# Mus musculus Gm20521, Bcl-2-like protein 2 [D3Z5F7]

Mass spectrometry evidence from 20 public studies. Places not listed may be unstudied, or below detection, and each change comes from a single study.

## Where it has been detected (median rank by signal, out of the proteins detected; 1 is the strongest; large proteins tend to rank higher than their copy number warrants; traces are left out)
• pancreatic epithelial cells: rank 540 of 5400 (1 study)
• mini-oocytes: rank 630 of 6000 (1 study)
• posterior presomitic mesoderm: rank 1000 of 7800 (1 study)
• anterior presomitic mesoderm: rank 1100 of 7800 (1 study)
• somites: rank 1200 of 7800 (1 study)
• MIN6 cells: rank 1600 of 8300 (1 study)
• Renca cells: rank 610 of 920 (1 study)
• full-grown oocytes: rank 1500 of 4200 (1 study)
• thoracic aorta: rank 2300 of 7900 (1 study)
• liver sinusoidal endothelial cells: rank 2200 of 6500 (1 study)
• aorta: rank 1400 of 1900 (1 study)
• striatum: rank 3000 of 7800 (1 study)
• hypothalamus: rank 2800 of 6300 (3 studies, 2400 to 3100)
• nucleus accumbens: rank 2600 of 5400 (1 study)
• cortical neurons: rank 4000 of 8600 (1 study)
• cerebral cortex: rank 3800 of 7200 (3 studies, 1400 to 4100)
• right atrium: rank 3400 of 5500 (1 study)
• left ventricle: rank 3400 of 4900 (1 study)
• left atrium: rank 3700 of 5500 (1 study)

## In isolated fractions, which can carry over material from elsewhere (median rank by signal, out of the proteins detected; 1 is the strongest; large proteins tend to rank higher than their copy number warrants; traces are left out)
• brain microvessels, microvascular fragments: rank 1400 of 9100 (1 study)

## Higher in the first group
• 4F mini-oocytes (day 21) vs in vivo fully grown oocytes — oocyte-like cells (mini-oocytes) induced in culture from mouse embryonic stem cells vs fully grown oocytes collected from ovaries of mice — 4× (n=3)
• 8F mini-oocytes (day 21) vs in vivo fully grown oocytes — oocyte-like cells (mini-oocytes) induced in culture from mouse embryonic stem cells vs fully grown oocytes collected from ovaries of mice — 3.6× (n=3)

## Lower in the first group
• high-fat diet vs normal chow diet — aorta arch of adult male Ldlr-/- mice — 1.9× (n=5)
• wild-type Citrobacter rodentium infection vs uninfected — intestinal epithelial cells isolated from the colon of mice — 1.3× (n=2)